Protein-lysine N-methyltransferase CG9643 (Dmel\CG9643) in Drosophila melanogaster [Q9VQJ8]

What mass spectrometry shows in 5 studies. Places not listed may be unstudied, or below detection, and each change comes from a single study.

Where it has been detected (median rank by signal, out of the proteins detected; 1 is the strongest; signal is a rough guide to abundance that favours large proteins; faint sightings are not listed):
embryo: no. 640 of 1600 (1 study)
prepupa: no. 4200 of 6900 (1 study)

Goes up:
P. entomophila infection (16 h) vs uninfected, in dissected guts of adult female Drosophila melanogaster: 1.7-fold (n=5)

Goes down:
POLγ exonuclease-deficient mtDNA mutator vs tamas wild-type control, in fat body of third instar Drosophila melanogaster larvae: 2.6-fold (n=4)

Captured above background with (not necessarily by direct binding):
Cmb:GFP with GFP nanobody-TurboID vs flies without Cmb:GFP, in streptavidin pull-downs from testes lysates of Drosophila expressing GFP nanobody-TurboID: quantified only in Cmb:GFP (n=3)